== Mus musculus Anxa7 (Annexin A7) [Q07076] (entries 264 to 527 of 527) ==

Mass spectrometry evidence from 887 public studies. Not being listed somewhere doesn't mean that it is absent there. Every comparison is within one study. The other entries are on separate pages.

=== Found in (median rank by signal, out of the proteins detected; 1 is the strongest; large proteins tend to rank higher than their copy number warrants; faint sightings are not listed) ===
• colon epithelial cells — #1200 of 4700 (5 studies, 650 to 1700)
• forebrain excitatory neurons — #1200 of 4700 (1 study)
• Ba/F3 cells — #1200 of 4900 (3 studies, 1200 to 1300)
• 3T3-L1 adipocytes — #950 of 3000 (1 study)
• kidney cortex — #730 of 1700 (2 studies, 700 to 750)
• cultured hippocampal neurons — #1200 of 4400 (1 study)
• ear dermis — #780 of 2000 (1 study)
• motor cortex — #810 of 2100 (1 study)
• bone marrow pro/pre-B cells — #1200 of 4200 (1 study)
• hippocampal CA pyramidal cell layer — #1100 of 3800 (1 study)
• T-cell blasts — #1200 of 4100 (1 study)
• activated T cells — #870 of 2300 (1 study)
• abscess interface (Mus musculus with Staphylococcus aureus) — #870 of 2200 (1 study)
• hepatoma cells — #1700 of 8600 (1 study)
• AML cells — #1400 of 5600 (1 study)
• cortical cultures (Mus musculus with Human alphaherpesvirus 1) — #1200 of 4100 (1 study)
• renal proximal tubule cells — #860 of 2000 (1 study)
• triceps brachii muscle — #850 of 2000 (1 study)
• medial prefrontal cortex — #940 of 2400 (1 study)
• RIL-175 cells — #850 of 1900 (1 study)
• rod photoreceptors — #630 of 1100 (1 study)
• mIMCD-3 cells — #1400 of 5100 (2 studies, 1200 to 1600)
• retina — #1300 of 4400 (13 studies, middle half 970 to 1500)
• EpH4 cells — #860 of 1800 (1 study)
• intestine — #1600 of 6000 (4 studies, 720 to 2600)
• Pfa1 cells — #1300 of 4100 (1 study)
• ileum (Mus musculus with Schistosoma mansoni) — #670 of 1100 (1 study)
• TtT/GF cells — #910 of 2000 (1 study)
• blood myeloid cells — #1600 of 6000 (1 study)
• testis — #1600 of 5900 (7 studies, 1400 to 1900)
• Hoxb8-FL cells — #1100 of 2600 (1 study)
• suprachiasmatic nucleus — #820 of 1500 (1 study)
• reticulocytes — #970 of 2000 (1 study)
• intestinal crypts — #1400 of 3800 (2 studies, 500 to 2200)
• muscle satellite cells — #1200 of 2700 (1 study)
• neural retina — #1800 of 6200 (2 studies, 1500 to 2000)
• olfactory bulb — #1400 of 3600 (3 studies, 1200 to 1700)
• bone marrow inflammatory monocytes — #1900 of 6700 (1 study)
• MIN6 cells — #1700 of 5600 (2 studies)
• cochlea — #900 of 1500 (1 study)
• urine — #850 of 1300 (2 studies, 370 to 1300)
• cortical projection neurons — #890 of 1400 (1 study)
• splenic CD4+ T cells — #970 of 1700 (1 study)
• pre-B cells — #1300 of 3000 (2 studies, 1200 to 1400)
• cortical neurons (Mus musculus with West Nile virus) — #1700 of 4800 (1 study)
• Hoxb8 progenitor cells — #1700 of 4800 (1 study)
• kidney (Mus musculus with Mouse kidney parvovirus) — #1100 of 2100 (1 study)
• Neuro-2a cells — #2000 of 6900 (3 studies, 1800 to 2500)
• colon enterocytes — #940 of 1500 (1 study)
• posterior presomitic mesoderm — #2100 of 7400 (1 study)
• heart infarct border zone — #1300 of 2900 (1 study)
• immortalized bone marrow-derived macrophages — #1600 of 4400 (5 studies, 430 to 1900)
• colon absorptive progenitor cells — #1000 of 1600 (1 study)
• dentate gyrus granule cell layer — #1500 of 3700 (1 study)
• Y1 cells — #1500 of 3400 (1 study)
• cortical neurons — #1800 of 5200 (8 studies, middle half 1200 to 2300)
• MEF cells — #1800 of 5100 (1 study)
• colon crypt stem cells — #1000 of 1600 (1 study)
• fetal liver HSPCs — #1600 of 3800 (1 study)
• ventral tegmental area — #1500 of 3200 (1 study)
• NSC-34 cells — #2100 of 6300 (1 study)
• RAW264.7 cells (Mus musculus with Streptococcus suis) — #1400 of 2800 (1 study)
• spermatocytes — #2200 of 7000 (1 study)
• anterior presomitic mesoderm — #2300 of 7500 (1 study)
• lung tumor-derived cells — #1100 of 1800 (1 study)
• lens — #1500 of 3100 (2 studies, 1300 to 1800)
• neural stem cells — #2200 of 6000 (2 studies, 1300 to 3200)
• inhibitory forebrain neurons — #1800 of 3800 (1 study)
• somites — #2500 of 7500 (1 study)
• hippocampal slice culture — #1200 of 1800 (1 study)
• dorsal root ganglion macrophages — #1300 of 1900 (1 study)
• tail tendon — #1500 of 2300 (1 study)
• round spermatids — #2500 of 6100 (2 studies, 2400 to 2700)
• lineage-negative bone marrow cells — #2000 of 4000 (1 study)
• head — #2500 of 5800 (1 study)
• retinal progenitor cells — #2400 of 4700 (1 study)
• KPK cells — #2100 of 3700 (1 study)
• neuroblastoma tumor — #3200 of 8200 (2 studies, 2100 to 4300)
• embryo head — #3200 of 7400 (1 study)
• spinal cord stem cell cultures — #2700 of 4900 (1 study)
• embryonic cerebral cortex — #3600 of 5300 (1 study)
• hippocampal graft (Homo sapiens with Mus musculus) — #4600 of 7600 (1 study)
• mammary xenograft tumor (Homo sapiens with Mus musculus) — #5400 of 8100 (1 study)

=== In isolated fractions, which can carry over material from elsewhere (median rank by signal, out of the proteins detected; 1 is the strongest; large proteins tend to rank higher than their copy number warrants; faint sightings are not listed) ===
• lung, extracellular vesicles — #61 of 2600 (1 study)
• brain endothelial cells, extracellular vesicles — #110 of 4900 (1 study)
• dermal microvascular endothelial cells, extracellular vesicles — #110 of 3300 (1 study)
• 4T1 cells, small extracellular vesicles — #140 of 3300 (2 studies, 53 to 230)
• bone marrow-derived macrophages, phagosomes — #120 of 2100 (1 study)
• heart, decellularized extracellular matrix — #170 of 2600 (1 study)
• brain microvessels, microvascular fragments — #330 of 9100 (1 study)
• RAW264.7 cells, phagosomes — #190 of 2800 (1 study)
• bronchoalveolar lavage fluid, extracellular vesicles — #73 of 330 (1 study)
• embryonic fibroblasts, cytoplasm — #200 of 2000 (1 study)
• heart, amyloid fibrils — #80 of 310 (1 study)
• T-cell blasts, exosomes — #270 of 3100 (1 study)
• bone marrow neutrophils, neutrophil extracellular traps — #330 of 4600 (1 study)
• cytotoxic T cells, extracellular vesicles — #210 of 1500 (1 study)
• bone marrow-derived dendritic cells, phagosomes — #270 of 2300 (1 study)
• C2C12 cells, cytoplasm — #480 of 6900 (1 study)
• MC3T3-E1 cells, matrix vesicles — #240 of 1600 (1 study)
• bone marrow, cytoplasm — #530 of 7300 (1 study)
• bone marrow neutrophils, neutrophil extracellular traps (Mus musculus with SFTS virus) — #400 of 4200 (1 study)
• 4T1 cells, extracellular vesicles — #210 of 1100 (1 study)
• primary hepatocytes, insoluble fraction — #300 of 2200 (1 study)
• striatum, extracellular vesicles — #180 of 790 (1 study)
• placenta, extracellular vesicles — #230 of 1200 (1 study)
• MC3T3-E1 osteoblasts, extracellular vesicles — #170 of 650 (1 study)
• brain, extracellular vesicles — #280 of 1700 (4 studies, 230 to 380)
• T cells, extracellular vesicles — #180 of 620 (1 study)
• stem cells, chromatin — #470 of 4300 (1 study)
• retina, membranes — #480 of 4200 (1 study)
• adipocytes, extracellular vesicles — #310 of 1800 (1 study)
• dental epithelium, cytoplasm — #220 of 790 (1 study)
• cerebral cortex, synaptoneurosomes — #740 of 8600 (1 study)
• small intestinal epithelial cells, cytosol — #560 of 4900 (1 study)
• liver, post-nuclear supernatant — #500 of 3800 (1 study)
• testis, 80S ribosomes — #300 of 1400 (1 study)
• hippocampus, P2 membrane fraction — #450 of 2900 (1 study)
• dental epithelium, nucleus — #380 of 2000 (1 study)
• skeletal muscle, soluble fraction — #470 of 3100 (1 study)
• astrocytes, culture medium — #500 of 3400 (1 study)
• iKras PDAC cells, OOPS organic phase — #460 of 2800 (1 study)
• primary myoblasts, cytoplasm — #560 of 3800 (1 study)
• MH-S cells, extracellular vesicles — #590 of 4300 (1 study)
• liver, cytoplasm — #750 of 6600 (1 study)
• E0771 LM2 cells, plasma membrane — #540 of 3300 (1 study)
• Engelbreth-Holm-Swarm sarcoma, extracellular matrix — #390 of 1600 (1 study)
• liver, extracellular matrix — #510 of 2800 (1 study)
• cultured cancer cell lines, extracellular vesicles — #360 of 1400 (1 study)
• cerebral cortex, cytosol — #880 of 8200 (1 study)
• kidney, extracted fraction — #490 of 2300 (1 study)
• gastrocnemius muscle, soluble fraction — #670 of 4300 (1 study)
• gonadal white adipocytes, culture medium — #870 of 6900 (1 study)
• brain and spinal cord, myelin — #700 of 4400 (1 study)
• mesothelial cells, cytosol — #690 of 4200 (1 study)
• brain, membranes — #510 of 2300 (2 studies, 220 to 790)
• heart left ventricle, soluble fraction — #670 of 3800 (1 study)
• hippocampus, cytosol — #980 of 7800 (1 study)
• embryonic stem cells, chromatin — #1000 of 7900 (1 study)
• heart, membranes — #800 of 4900 (1 study)
• brain, synaptoneurosomes — #770 of 4300 (1 study)
• striatum, synaptosomes — #1100 of 7800 (1 study)
• T-cell blasts, T-cell immunological synaptosomes — #710 of 3300 (1 study)
• hippocampus, synaptosomes — #790 of 3900 (6 studies, 320 to 1100)
• pancreas, soluble fraction — #800 of 4000 (1 study)
• striatum synaptosomes, synaptosomes — #650 of 2500 (1 study)
• epiblast stem cells, chromatin — #820 of 4000 (1 study)
• lung, insoluble fraction — #580 of 2000 (1 study)
• brain, mitochondria — #730 of 3100 (1 study)
• embryonic stem cells, cytosol — #770 of 3300 (1 study)
• embryonic fibroblasts, membranes — #830 of 3700 (1 study)
• SCLC cells, extracellular vesicles — #680 of 2300 (1 study)
• cerebral cortex, synaptosomes — #1200 of 6400 (2 studies, 1100 to 1300)
• hepatic stellate cells, cytosol — #860 of 3100 (1 study)
• cortical neuron soma, soma — #1200 of 5800 (1 study)
• liver, membranes — #940 of 3500 (1 study)
• embryonic stem cells, nucleus — #1200 of 5400 (2 studies)
• early differentiated embryonic stem cells, chromatin — #1100 of 4200 (1 study)
• bone marrow, membranes — #1500 of 8500 (1 study)
• cortical neuron neurites, neurites — #1100 of 4500 (1 study)
• lung, nuclear extract — #1500 of 7400 (1 study)
• liver, nuclear extract — #1900 of 6500 (1 study)

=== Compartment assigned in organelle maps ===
• endoplasmic reticulum — cortical neurons, primary neurons
• cytosol — E14TG2a cells
• cytoplasm — liver

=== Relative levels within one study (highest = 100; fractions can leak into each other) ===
• podocytes 100, glomerular endothelial cells 94, mesangial cells 50
• lung 100, spleen 82, kidney 25, thymus 24
• late 2-cell embryo 100, 4-cell embryo 96, late 1-cell embryo 84, morula 80, down to blastocyst 27
• tendon 100, muscle-tendon junction 60, skeletal muscle 39
• cultured microglia 100, microglia 63, BV-2 cells 43
• skeletal muscle 100, lung 95, stomach 89, spleen 82, down to small intestine 37
• paw skin 100, sciatic nerve 78, dorsal root ganglion 57, dorsal spinal cord 33
• fractions of neural stem cells: cytosol 100, whole 74, nucleus 22
• fractions of 4T1 cells: large extracellular vesicles 100, small extracellular vesicles 92, 2800 g pellet 80, blebbisomes 15, down to motile vesicles 12

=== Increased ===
• trametinib plus nintedanib (7 days) vs untreated [secreted proteins in concentrated culture supernatant of mouse 9091 pancreatic cancer cells]: 2.1-fold (n=3)
• 4 weeks vs 1 week of age [brain of C57BL/6J mice]: 2-fold (n=9)
• 10 months vs 1 month old, wild type [crude synaptic vesicle fraction from brains of mice]: 1.6-fold (n=3)
• neonatal vs normal-hearing adult [cochleae of male BALB/c mice vs cochleae of adult male BALB/c mice]: 2-fold (n=3)
• 2i + LIF medium vs serum + LIF medium [chromatin purified by SPACE from 46C mouse embryonic stem cells]: 1.6-fold (n=2)
• Lsd1 knockout vs wild type [mouse CCE embryonic stem cells]: 1.3-fold (n=4)
• 8 weeks high-fat diet vs 8 weeks regular chow [epididymal visceral white adipose tissue of mice]: 2.1-fold (n=5)
• Ctu1 knockout vs control, both with 50 nM rapamycin [mouse EPP2 pancreatic cancer cells with doxycycline-induced Cas9]: 1.9-fold (n=5)
• Elp3 knockout vs control, both with 50 nM rapamycin [mouse EPP2 pancreatic cancer cells with doxycycline-induced Cas9]: 1.7-fold (n=5)
• 50 nM rapamycin (40 h) vs DMSO in Ctu1 knockout cells [mouse EPP2 pancreatic cancer cells with doxycycline-induced Cas9]: 1.8-fold (n=5)
• 50 nM rapamycin (40 h) vs DMSO in Elp3 knockout cells [mouse EPP2 pancreatic cancer cells with doxycycline-induced Cas9]: 1.6-fold (n=5)
• medium from Atg7 knockout adipocytes vs medium from wild type adipocytes, both on high-fat diet [medium conditioned for 24 h by gonadal white adipose tissue adipocytes from high-fat-diet-fed mice]: 1.5-fold (n=4)
• heterozygous Chchd10 mutant knock-in vs wild type [heart tissue of mice]: 1.5-fold (n=4)
• cardiac-specific Cox10 knockout vs wild type [heart of young mice]: 1.6-fold (n=5)
• Rbm20-R636Q homozygous (DCM) vs wild type, both given PBS [hearts of mice]: 1.4-fold (n=4)
• day 4 neutrophils vs day 0 progenitors, control cells [neutrophils differentiated from mouse Hoxb8 cells for 4 days vs mouse Hoxb8 cell-derived progenitors, before differentiation]: 5-fold (n=3)
• unilateral ureteral obstruction vs sham operation [kidney of adult mice]: 1.6-fold (n=5)
• K6W-Ub transgenic vs wild type, at postnatal day 1 [whole lenses of postnatal day 1 C57BL/6J mice]: 1.5-fold (n=3)
• postnatal day 30 vs postnatal day 1, wild type [whole lenses of postnatal day 30 C57BL/6J mice vs whole lenses of postnatal day 1 C57BL/6J mice]: 1.5-fold (n=3)
• hepatocyte-specific HyD-LIR-Venus expression (Alb-Cre) vs HyD-LIR flox/flox control without Cre [livers of 5-week-old HyD-LIR flox/flox mice]: 2.1-fold
• hepatocyte Tsc1 knockout with RagA GTP vs wild type [livers of adult female mice after 24 h fasting]: 1.4-fold (n=4)
• hepatocyte-specific Atg7 knockout vs control [cytoplasmic fraction of livers from 3-month-old C57BL/6 mice]: 2.4-fold
• hepatocyte Atg7 knockout with p62 S351A vs control [cytoplasmic fraction of livers from 3-month-old C57BL/6 mice]: 2-fold
• Neisseria OMVs (50 µg/mL, 24 h) vs PBS [mouse macrophages in culture]: 1.8-fold (n=3)
• Mettl9 knockout vs wild type [neural stem cells differentiated in culture from mouse E14 embryonic stem cells]: 1.6-fold (n=3)
• postnatal day 5 vs day 2 [oocytes isolated from mouse ovaries]: 1.6-fold (n=6)
• 24 h 2D culture of primary hepatocytes vs whole liver [primary hepatocytes isolated from liver of adult male C57BL/6NTac mice and 2D-cultured vs liver of adult male C57BL/6NTac mice]: 2.2-fold (n=8)
• ERK inhibitor (24 h) vs DMSO [primary myoblasts isolated from mouse gastrocnemius muscle and expanded in culture]: 2.1-fold (n=3)
• IFN-γ and LPS (24 h) vs untreated [mouse RAW264.7 macrophage cell line]: 2.2-fold (n=3, technical repeats)
• LPS vs untreated, in ROSA control knockout cells [RAW264.7-Dox-Cas9 mouse macrophage cells with Cas9 induced by doxycycline]: 1.5-fold (n=3)
• AdipoR1 knockout vs wild type [neural retina of mice]: 1.6-fold (n=6)
• rd10 retinal degeneration vs wild type [retinas of young adult C57BL/6J mice raised in the dark until P28 then in cyclic light]: 1.7-fold (n=6)
• human aromatase overexpression (AROM+) vs wild type [testis of 11-month-old male mice]: 2.6-fold (n=3)
• NHWD870 (4 mg/kg, 3 weeks) vs untreated [testis of six-week-old male C57 mice]: 1.5-fold (n=3)

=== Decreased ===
• LPS + IL-4 stimulation vs naive [primary B cells from mouse lymph nodes, activated in culture]: 1.9-fold (n=3)
• anti-CD40 + IL-4 (40 h) vs naive [B cells purified from lymph nodes of adult C57BL/6 mice]: 2.1-fold (n=3)
• anti-IgM + anti-CD40 (40 h) vs naive [B cells purified from lymph nodes of adult C57BL/6 mice]: 1.5-fold (n=3)
• blastocyst vs full-grown oocyte [blastocysts from C57BL/6J female x PWK/PhJ male mice, cultured in vitro from 8-cell embryos vs full-grown oocytes of C57BL/6J female mice]: 6.4-fold (n=2)
• 5 days after Trypanosoma brucei brucei infection vs before infection, in haptoglobin-knockout mice [blood plasma of haptoglobin-knockout mice]: 3.4-fold (n=4)
• LPS and IFN-gamma (M1-like) vs IL-4 (M2-like) polarisation [bone marrow-derived macrophages from C57BL/6 mice differentiated in culture with M-CSF]: 2.8-fold (n=3)
• LPS (48 h) vs unchallenged, mannose receptor knockout mice [bronchoalveolar lavage fluid of mice]: 2.5-fold
• 12 weeks high-fat diet vs chow diet, in wild type [brown adipose tissue of mice]: 1.4-fold (n=4)
• Zbed6 knockout vs wild type [C2C12 mouse myoblast cells]: 1.7-fold
• wild-type C. rodentium-attached cells (6 dpi) vs uninfected [EpCAM+ colonic epithelial cells sorted from distal colon of C57BL/6 mice]: 1.5-fold (n=3)
• CRM12 C. rodentium-attached cells (6 dpi) vs uninfected [EpCAM+ colonic epithelial cells sorted from distal colon of C57BL/6 mice]: 1.6-fold (n=3)
• CYLD-deficient vs wild-type, day 4 of reprogramming [mouse embryonic fibroblasts and early iPSC colonies during reprogramming with Yamanaka factors]: 1.5-fold (n=3)
• wild-type LSD1 rescue vs Lsd1 knockout [mouse CCE embryonic stem cells]: 1.3-fold (n=4)
• catalytic-mutant LSD1 (A540E/K662A) rescue vs Lsd1 knockout [mouse CCE embryonic stem cells]: 1.4-fold (n=4)
• COX10 knockout vs wild type [gastrocnemius muscle of adult male mice]: 1.6-fold (n=3)
• 120 h vs 0 h [mouse embryonic stem cell-derived gastruloids]: 1.7-fold (n=3)
• 96 h vs 0 h [mouse embryonic stem cell-derived gastruloids]: 1.6-fold (n=3)
• wild-type Citrobacter rodentium infection vs uninfected [intestinal epithelial cells isolated from the colon of mice]: 1.5-fold (n=2)
• p62 T352A knock-in vs p62 wild type, both with hepatocyte Atg7 knockout [cytoplasmic fraction of livers from 3-month-old C57BL/6 mice]: 2.1-fold
• IgE and IL-4 vs untreated [cultured primary mouse mast cells]: 1.6-fold (n=4)
• osmotic stress (sucrose 450 mosm/L, 24 h) vs control medium, both mock transfected [mouse embryonic fibroblast (MEF) cells]: 1.6-fold (n=5)
• osmotic stress (sucrose 450 mosm/L, 24 h) vs control medium, both Bpgm knockdown [mouse embryonic fibroblast (MEF) cells]: 1.6-fold (n=5)
• 4F mini-oocytes (day 21) vs in vivo fully grown oocytes [oocyte-like cells (mini-oocytes) induced in culture from mouse embryonic stem cells vs fully grown oocytes collected from ovaries of mice]: 4.6-fold (n=3)
• 8F mini-oocytes (day 21) vs in vivo fully grown oocytes [oocyte-like cells (mini-oocytes) induced in culture from mouse embryonic stem cells vs fully grown oocytes collected from ovaries of mice]: 4.5-fold (n=3)
• corneal abrasion (18 h) vs basal, in Pax6+/+ mice [tears of adult female mice]: 1.6-fold (n=5)

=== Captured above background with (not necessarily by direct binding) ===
• 10 µM sterculic acid vs vehicle, no LPS [streptavidin pull-downs of biotin-tetrazine clicked proteins from mouse DC2.4 dendritic cells]: 3.3-fold (n=3)
• 10 µM sterculic acid vs vehicle, both after 100 ng/mL LPS for 24 h [streptavidin pull-downs of biotin-tetrazine clicked proteins from mouse DC2.4 dendritic cells]: 3.7-fold (n=3)
• PSD95-TurboID in stratum radiatum vs control TurboID [biotinylated proteins captured from hippocampal CA1 of mice]: 3.2-fold (n=4)
• APEX2 labeling vs APEX2-negative control [streptavidin pull-downs from medial forebrain bundle of adult mice with APEX2 expressed in dopaminergic neurons]: 11-fold (n=4)
• APEX2 labeling vs APEX2-negative control [streptavidin pull-downs from striatum of adult mice with APEX2 expressed in dopaminergic neurons]: 18-fold (n=4)
• Anxa1-Cre APEX2 pull-down vs Cre-negative control, Lrrk2 G2019S vehicle [streptavidin pull-downs of APEX2-biotinylated proteins from the striatum of adult mice with Anxa1-Cre-targeted dopamine axons]: 21-fold (n=3)
• APEX2 labeling vs APEX2-negative control [streptavidin pull-downs from ventral midbrain of adult mice with APEX2 expressed in dopaminergic neurons]: 5.1-fold (n=4)

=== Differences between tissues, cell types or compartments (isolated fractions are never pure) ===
• big EVs vs small EVs [Mus musculus 4T1 cells]: 5.4-fold lower (n=3)
• MoVes vs small EVs [extracellular vesicles from mouse 4T1 breast cancer cells]: 6.8-fold lower (n=3)
• MoVes vs large EVs [extracellular vesicles from mouse 4T1 breast cancer cells]: 9.6-fold lower (n=3)
• brain capillary fraction vs whole brain lysate [Mus musculus]: 4.1-fold higher (n=4)
• isolated brain endothelial cells vs full brain tissue [Mus musculus]: 1.5-fold higher (n=4)
• GFP-positive interneurons vs GFP-negative cells, both from sham mice [Mus musculus]: 2.9-fold lower (n=6)
• GFP-positive interneurons vs GFP-negative cells, both sham [Mus musculus]: 3-fold lower (n=6)
• dorsal spinal cord vs dorsal root ganglia [Mus musculus]: 1.6-fold lower (n=6)
• nuclear extract vs cytosolic fraction [fractions of E14 mouse embryonic stem cells]: 9.2-fold lower (n=2)
• BFP-positive vs reporter-negative cells [FACS-sorted cells from mouse embryonic stem cell-derived gastruloids]: 2.8-fold higher (n=3)
• RFP-positive vs reporter-negative cells [FACS-sorted cells from mouse embryonic stem cell-derived gastruloids]: 1.7-fold higher (n=3)
• kidney vs liver, ZT10 [Mus musculus nuclear extract]: 1.6-fold lower (n=3)
• lung vs kidney [Mus musculus]: 3.3-fold higher (n=3)
• lung vs liver [Mus musculus membranes]: 2.3-fold lower (n=3)
• lung vs liver, ZT7 [Mus musculus nuclear extract]: 2.8-fold higher (n=3)
• mesangial cells vs endothelial cells [Mus musculus]: 1.9-fold lower (n=5)
• nucleus vs whole cell input [mouse neural stem cells]: 3.2-fold lower (n=4)
• nucleus vs cytosol [mouse neural stem cells]: 4.3-fold lower (n=4)
• TIS vs parental cell lysate [Mus musculus T-cell blasts]: 2.8-fold higher (n=3)
• exosomes vs parental cell lysate [Mus musculus T-cell blasts]: 18-fold higher (n=3)
• TIS vs parental cell lysate [Mus musculus T-cell blasts]: 3.7-fold higher (n=3)
• exosomes vs parental cell lysate [Mus musculus T-cell blasts]: 15-fold higher (n=3)
• tendon vs central muscle [soleus muscle of mice, dissected into parts]: 2.5-fold higher (n=4)
• thymus vs spleen [Mus musculus]: 3.6-fold lower (n=3)